NFS1 Cysteine desulfurase in Bos taurus [A5PKG4]

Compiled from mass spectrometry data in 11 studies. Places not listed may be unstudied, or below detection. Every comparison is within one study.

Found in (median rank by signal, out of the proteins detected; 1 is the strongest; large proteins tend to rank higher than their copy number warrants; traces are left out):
- 4-6 cell embryo  rank 460 of 1600 (1 study)
- embryo  rank 580 of 1700 (1 study)
- arcuate nucleus  rank 1000 of 4300 (1 study)
- kidney  rank 1300 of 5200 (1 study)
- sperm  rank 750 of 1700 (3 studies, 600 to 760)
- granulosa cells  rank 1400 of 4100 (1 study)
- myoblasts  rank 1700 of 4800 (1 study)
- 8-12 cell embryo  rank 1100 of 1600 (1 study)
- testis  rank 2000 of 4400 (1 study)

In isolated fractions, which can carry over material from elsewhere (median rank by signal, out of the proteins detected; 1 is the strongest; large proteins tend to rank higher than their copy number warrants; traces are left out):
- heart, mitochondria  rank 580 of 3500 (1 study)